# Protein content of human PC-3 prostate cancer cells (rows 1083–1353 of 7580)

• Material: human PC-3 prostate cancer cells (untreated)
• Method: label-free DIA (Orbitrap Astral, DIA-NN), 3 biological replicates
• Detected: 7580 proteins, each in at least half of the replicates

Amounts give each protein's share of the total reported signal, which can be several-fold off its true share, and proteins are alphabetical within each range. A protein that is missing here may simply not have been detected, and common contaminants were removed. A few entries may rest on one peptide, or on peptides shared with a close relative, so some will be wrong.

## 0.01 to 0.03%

| Symbol | Protein |
| --- | --- |
| ABCB6 | ATP-binding cassette sub-family B member 6 |
| ACSL3 | Fatty acid CoA ligase Acsl3 |
| ACTL6A | Actin-like protein 6A |
| ADH5 | Alcohol dehydrogenase class-3 |
| ADI1 | Acireductone dioxygenase |
| ADSS2 | Adenylosuccinate synthetase isozyme 2 |
| AGFG1 | Arf-GAP domain and FG repeat-containing protein 1 |
| AGK | Acylglycerol kinase, mitochondrial |
| AIMP2 | Aminoacyl tRNA synthase complex-interacting multifunctional protein 2 |
| AK3 | GTP:AMP phosphotransferase AK3, mitochondrial |
| ANTXR2 | ANTXR2 protein |
| AP2M1 | AP-2 complex subunit mu |
| AP3S1 | AP-3 complex subunit sigma-1 |
| APLP2 | Amyloid beta precursor like protein 2 |
| ARL6IP5 | PRA1 family protein 3 |
| ARL8A/ARL8B | ADP-ribosylation factor-like protein 8A |
| ARPC5 | Actin-related protein 2/3 complex subunit 5 |
| ASF1A | Histone chaperone ASF1A |
| B2M | Beta-2-microglobulin |
| B2RCM3 | Calpain-2 catalytic subunit |
| BCAT2 | Branched-chain-amino-acid aminotransferase, mitochondrial |
| BRIX1 | Ribosome biogenesis protein BRX1 homolog |
| C11orf98 | Uncharacterized protein C11orf98 |
| C19orf25 | UPF0449 protein C19orf25 |
| CAMK2G | Calcium/calmodulin-dependent protein kinase type II subunit gamma |
| CAPG | Macrophage-capping protein |
| CARM1 | Histone-arginine methyltransferase CARM1 |
| CARS1 | Cysteine--tRNA ligase, cytoplasmic |
| CCDC51 | Mitochondrial potassium channel |
| CCDC86 | Coiled-coil domain-containing protein 86 |
| CDC123 | Translation initiation factor eIF2 assembly protein |
| CDK12 | Cyclin-dependent kinase 12 |
| CDKN2A | Tumor suppressor ARF |
| CHMP2A | Charged multivesicular body protein 2a |
| CHMP2B | Charged multivesicular body protein 2b |
| CHMP5 | Charged multivesicular body protein 5 |
| CHTOP | Chromatin target of PRMT1 protein |
| CKS1B | Cyclin-dependent kinases regulatory subunit 1 |
| COMT | Catechol O-methyltransferase |
| COPB1 | Coatomer subunit beta |
| COPG1 | Coatomer subunit gamma-1 |
| COPZ1 | Coatomer subunit zeta-1 |
| COQ6 | Ubiquinone biosynthesis monooxygenase COQ6, mitochondrial |
| COQ9 | Ubiquinone biosynthesis protein COQ9, mitochondrial |
| COX6A1 | Cytochrome c oxidase subunit 6A1, mitochondrial |
| CPNE1 | Copine-1 |
| CPOX | Oxygen-dependent coproporphyrinogen-III oxidase, mitochondrial |
| CPSF7 | Cleavage and polyadenylation specificity factor subunit 7 |
| CTBP2 | C-terminal-binding protein 2 |
| CTPS1/CTPS2 | CTP synthase 1 |
| CUL2 | Cullin-2 |
| DAD1 | Dolichyl-diphosphooligosaccharide--protein glycosyltransferase subunit DAD1 |
| DAZAP1 | DAZ-associated protein 1 |
| DCK | Deoxycytidine kinase |
| DCTN2 | Dynactin subunit 2 |
| DCUN1D4/DCUN1D5 | DCN1-like protein 4 |
| DDOST | Dolichyl-diphosphooligosaccharide--protein glycosyltransferase 48 kDa subunit |
| DDX27 | Probable ATP-dependent RNA helicase DDX27 |
| DEK | Protein DEK |
| DNPEP | Aspartyl aminopeptidase |
| DPYSL5 | Dihydropyrimidinase-related protein 5 |
| DSTN | Destrin |
| EBP | 3-beta-hydroxysteroid-Delta(8),Delta(7)-isomerase |
| ECHS1 | Enoyl-CoA hydratase, mitochondrial |
| EDF1 | Endothelial differentiation-related factor 1 |
| EFHD2 | EF-hand domain-containing protein D2 |
| EHD1/EHD3 | EH domain-containing protein 1 |
| EIF2A | Eukaryotic translation initiation factor 2A |
| EIF3D | Eukaryotic translation initiation factor 3 subunit D |
| EIF4E | Eukaryotic translation initiation factor 4E |
| EMC7 | Endoplasmic reticulum membrane protein complex subunit 7 |
| EMC8 | ER membrane protein complex subunit 8 |
| ENY2 | Transcription and mRNA export factor ENY2 |
| EPHX1 | Epoxide hydrolase 1 |
| ERLEC1 | Endoplasmic reticulum lectin 1 |
| ESD | S-formylglutathione hydrolase |
| ESYT1 | Extended synaptotagmin-1 |
| EXOSC10 | Exosome complex component 10 |
| FAF2 | FAS-associated factor 2 |
| FAH | Fumarylacetoacetase |
| FAM136A | Protein FAM136A |
| FAM50A | Protein FAM50A |
| FAM98B | Protein FAM98B |
| FDFT1 | Squalene synthase |
| FKBP8 | Peptidyl-prolyl cis-trans isomerase FKBP8 |
| FRRS1 | Ferric-chelate reductase 1 |
| FTSJ3 | pre-rRNA 2'-O-ribose RNA methyltransferase FTSJ3 |
| GAR1 | H/ACA ribonucleoprotein complex subunit 1 |
| GDI1 | Rab GDP dissociation inhibitor alpha |
| GFPT1 | Glutamine--fructose-6-phosphate aminotransferase [isomerizing] 1 |
| GFUS | GDP-L-fucose synthase |
| GLRX | Glutaredoxin-1 |
| GMFB | Glia maturation factor beta |
| GNB2/LZTS2/GNB4 | Guanine nucleotide-binding protein G(I)/G(S)/G(T) subunit beta-2 |
| GNB3/GNB1/GNB2 | Guanine nucleotide-binding protein G(I)/G(S)/G(T) subunit beta-3 |
| GOLM1 | Golgi membrane protein 1 |
| GORASP2 | Golgi reassembly-stacking protein 2 |
| GPD2 | Glycerol-3-phosphate dehydrogenase, mitochondrial |
| GPHN | Gephyrin |
| GRB2 | Growth factor receptor-bound protein 2 |
| GRHPR | Glyoxylate reductase/hydroxypyruvate reductase |
| GSTK1 | Glutathione S-transferase kappa 1 |
| GTF2F1 | General transcription factor IIF subunit 1 |
| GTPBP4 | GTP-binding protein 4 |
| H1-0 | Histone H1.0 |
| HCCS | Holocytochrome c-type synthase |
| HEBP1 | Heme-binding protein 1 |
| HIBCH | 3-hydroxyisobutyryl-CoA hydrolase, mitochondrial |
| HK2 | Hexokinase-2 |
| HLTF | Helicase-like transcription factor |
| HNRNPDL | Heterogeneous nuclear ribonucleoprotein D-like |
| HNRNPUL2 | Heterogeneous nuclear ribonucleoprotein U-like protein 2 |
| HP1BP3 | Heterochromatin protein 1-binding protein 3 |
| IARS2 | Isoleucine--tRNA ligase, mitochondrial |
| IGF2BP2 | Insulin-like growth factor 2 mRNA-binding protein 2 |
| IQGAP1 | Ras GTPase-activating-like protein IQGAP1 |
| ISOC1 | Isochorismatase domain-containing protein 1 |
| KIF4A/KIF4B | Chromosome-associated kinesin KIF4A |
| KIFBP | KIF-binding protein |
| KPNA4 | Importin subunit alpha-3 |
| KPNA5/KPNA1 | Importin subunit alpha-6 |
| KRAS | GTPase KRas |
| LAMP2 | Lysosome-associated membrane glycoprotein 2 |
| LETM1 | Mitochondrial proton/calcium exchanger protein |
| LIN7C | Protein lin-7 homolog C |
| LMF1 | Lipase maturation factor |
| LPP | Lipoma-preferred partner |
| LSM12 | Protein LSM12 |
| LSM3 | U6 snRNA-associated Sm-like protein LSm3 |
| LSM6 | U6 snRNA-associated Sm-like protein LSm6 |
| LUC7L3 | Luc7-like protein 3 |
| MAGEA10/MAGEB10 | Melanoma-associated antigen 10 |
| MAP1LC3B/MAP1LC3A/MAP1LC3B2 | Microtubule-associated protein 1 light chain 3 beta |
| MAPK3/MAPK1/MAPK4/… | Mitogen-activated protein kinase 3 |
| MCM4 | DNA replication licensing factor MCM4 |
| MCM6 | DNA replication licensing factor MCM6 |
| MESD | LRP chaperone MESD |
| MIA3 | Transport and Golgi organization protein 1 homolog |
| MRPL14 | Large ribosomal subunit protein uL14m |
| MRPL19 | Large ribosomal subunit protein bL19m |
| MRPL23 | Large ribosomal subunit protein uL23m |
| MRPL4 | Large ribosomal subunit protein uL4m |
| MRPL40 | Large ribosomal subunit protein mL40 |
| MRPL44 | Large ribosomal subunit protein mL44 |
| MRPL47 | Large ribosomal subunit protein uL29m |
| MRPS22 | Small ribosomal subunit protein mS22 |
| MRPS23 | Small ribosomal subunit protein mS23 |
| MTX2 | Metaxin-2 |
| MYG1 | MYG1 exonuclease |
| NAE1 | NEDD8-activating enzyme E1 regulatory subunit |
| NCBP1 | Nuclear cap-binding protein subunit 1 |
| NDUFA10 | NADH dehydrogenase [ubiquinone] 1 alpha subcomplex subunit 10, mitochondrial |
| NDUFA7 | NADH dehydrogenase [ubiquinone] 1 alpha subcomplex subunit 7 |
| NDUFAF1 | Complex I intermediate-associated protein 30, mitochondrial |
| NDUFAF4 | NADH dehydrogenase [ubiquinone] 1 alpha subcomplex assembly factor 4 |
| NDUFB1 | NADH dehydrogenase [ubiquinone] 1 beta subcomplex subunit 1 |
| NDUFB3 | NADH dehydrogenase [ubiquinone] 1 beta subcomplex subunit 3 |
| NDUFB5 | NADH dehydrogenase [ubiquinone] 1 beta subcomplex subunit 5, mitochondrial |
| NDUFB8 | NADH dehydrogenase [ubiquinone] 1 beta subcomplex subunit 8, mitochondrial |
| NDUFS1 | NADH-ubiquinone oxidoreductase 75 kDa subunit, mitochondrial |
| NDUFS8 | NADH dehydrogenase [ubiquinone] iron-sulfur protein 8, mitochondrial |
| NDUFV1 | NADH dehydrogenase [ubiquinone] flavoprotein 1, mitochondrial |
| NENF | Neudesin |
| NES | Nestin |
| NGLY1 | Peptide-N(4)-(N-acetyl-beta-glucosaminyl)asparagine amidase |
| NIBAN2 | Protein Niban 2 |
| NOL4L | Nucleolar protein 4-like |
| NPTN | Neuroplastin |
| NUDCD2 | NudC domain-containing protein 2 |
| NUMA1 | Nuclear mitotic apparatus protein 1 |
| NUP133 | Nuclear pore complex protein Nup133 |
| NUP50 | Nuclear pore complex protein Nup50 |
| OGA | Protein O-GlcNAcase |
| OGDH | 2-oxoglutarate dehydrogenase complex component E1 |
| OSGEP | tRNA N6-adenosine threonylcarbamoyltransferase |
| OXA1L | Mitochondrial inner membrane protein OXA1L |
| PABPC4 | Polyadenylate-binding protein 4 |
| PACSIN2 | Protein kinase C and casein kinase substrate in neurons protein 2 |
| PAIP1 | Polyadenylate-binding protein-interacting protein 1 |
| PDIA5 | Protein disulfide-isomerase A5 |
| PELP1 | Proline-, glutamic acid- and leucine-rich protein 1 |
| PIN1 | Peptidyl-prolyl cis-trans isomerase NIMA-interacting 1 |
| PITPNB | Phosphatidylinositol transfer protein beta isoform |
| PNN | Pinin |
| PNPT1 | Polyribonucleotide nucleotidyltransferase 1, mitochondrial |
| POLD1 | DNA polymerase delta catalytic subunit |
| POLR1G | DNA-directed RNA polymerase I subunit RPA34 |
| PPCS | Phosphopantothenate--cysteine ligase |
| PPP1R7 | Protein phosphatase 1 regulatory subunit 7 |
| PPP2R2A | Serine/threonine-protein phosphatase 2A 55 kDa regulatory subunit B alpha isoform |
| PQBP1 | Polyglutamine-binding protein 1 |
| PRMT1 | Protein arginine N-methyltransferase 1 |
| PRPF6 | Pre-mRNA-processing factor 6 |
| PSIP1 | PC4 and SFRS1-interacting protein |
| PSMD12 | 26S proteasome non-ATPase regulatory subunit 12 |
| PSMD3 | 26S proteasome non-ATPase regulatory subunit 3 |
| PSMF1 | Proteasome inhibitor PI31 subunit |
| PSMG1 | Proteasome assembly chaperone 1 |
| PURA | Transcriptional activator protein Pur-alpha |
| PWP1 | Periodic tryptophan protein 1 homolog |
| QARS1 | Glutamine--tRNA ligase |
| RAB2A/RAB2B | Ras-related protein Rab-2A |
| RAB8A/RAB8B | Ras-related protein Rab-8A |
| RAC2/RAC3/RAC1 | Ras-related C3 botulinum toxin substrate 2 |
| RAVER1 | Ribonucleoprotein PTB-binding 1 |
| RBM25 | RNA-binding protein 25 |
| RBM4 | RNA-binding protein 4 |
| RECQL | ATP-dependent DNA helicase Q1 |
| RMDN1 | Regulator of microtubule dynamics protein 1 |
| RNF114 | E3 ubiquitin-protein ligase RNF114 |
| RPAP3 | RNA polymerase II-associated protein 3 |
| RPS27/RPS27L | Small ribosomal subunit protein eS27 |
| RRP15 | RRP15-like protein |
| RRS1 | Ribosome biogenesis regulatory protein homolog |
| S100A2 | Protein S100-A2 |
| SAMD8 | Sphingomyelin synthase-related protein 1 |
| SAP18 | Histone deacetylase complex subunit SAP18 |
| SART3 | Spliceosome associated factor 3, U4/U6 recycling protein |
| SBDS | Ribosome maturation protein SBDS |
| SCFD1 | Sec1 family domain-containing protein 1 |
| SEC31A | Protein transport protein Sec31A |
| SEC61B | Protein transport protein Sec61 subunit beta |
| SELENBP1 | Methanethiol oxidase |
| SEPHS1 | Selenide, water dikinase 1 |
| SH3GL1/SH3GL2 | Endophilin-A2 |
| SLC12A2 | Solute carrier family 12 member 2 |
| SLC16A1 | Monocarboxylate transporter 1 |
| SLC35A4 | SLC35A4 upstream open reading frame protein |
| SMC4 | Structural maintenance of chromosomes protein 4 |
| SMS | Spermine synthase |
| SNRNP200 | U5 small nuclear ribonucleoprotein 200 kDa helicase |
| SNTB2 | Beta-2-syntrophin |
| SNW1 | SNW domain-containing protein 1 |
| SNX2/SNX1 | Sorting nexin-2 |
| SPCS2 | Signal peptidase complex subunit 2 |
| SRM | Spermidine synthase |
| SRP54 | Signal recognition particle subunit SRP54 |
| STX5 | Syntaxin-5 |
| SUPV3L1 | ATP-dependent RNA helicase SUPV3L1, mitochondrial |
| TBL1X/TBL1Y/TBL1XR1 | F-box-like/WD repeat-containing protein TBL1X |
| TIMM10 | Mitochondrial import inner membrane translocase subunit Tim10 |
| TIMM21 | Mitochondrial import inner membrane translocase subunit Tim21 |
| TMEM109 | Voltage-gated monoatomic cation channel TMEM109 |
| TMEM123 | Porimin |
| TMEM165 | Putative divalent cation/proton antiporter TMEM165 |
| TOMM40 | Mitochondrial import receptor subunit TOM40 homolog |
| TOMM5 | Mitochondrial import receptor subunit TOM5 homolog |
| TP53I3 | Quinone oxidoreductase PIG3 |
| TPD52 | Tumor protein D52 |
| TRAPPC3 | Trafficking protein particle complex subunit 3 |
| TSFM | Elongation factor Ts, mitochondrial |
| TUBB6 | Tubulin beta-6 chain |
| UBA6 | Ubiquitin-like modifier-activating enzyme 6 |
| UBAP2L | Ubiquitin-associated protein 2-like |
| UBE2A | Ubiquitin-conjugating enzyme E2 A |
| UBE2K | Ubiquitin-conjugating enzyme E2 K |
| UCHL3 | Ubiquitin carboxyl-terminal hydrolase isozyme L3 |
| UGDH | UDP-glucose 6-dehydrogenase |
| UGP2 | UTP--glucose-1-phosphate uridylyltransferase |
| UPF1 | Regulator of nonsense transcripts 1 |
| UTP18 | U3 small nucleolar RNA-associated protein 18 homolog |
| VARS1 | Valine--tRNA ligase |
| VASP | Vasodilator-stimulated phosphoprotein |
| VAT1 | Synaptic vesicle membrane protein VAT-1 homolog |
| VPS26A | Vacuolar protein sorting-associated protein 26A |
| VRK1 | Serine/threonine-protein kinase VRK1 |
| WBP11 | WW domain-binding protein 11 |
| YLPM1 | YLP motif-containing protein 1 |
| ZC3H15 | Zinc finger CCCH domain-containing protein 15 |
| ZKSCAN8 | Zinc finger protein with KRAB and SCAN domains 8 |
| ZNF185 | Zinc finger protein 185 |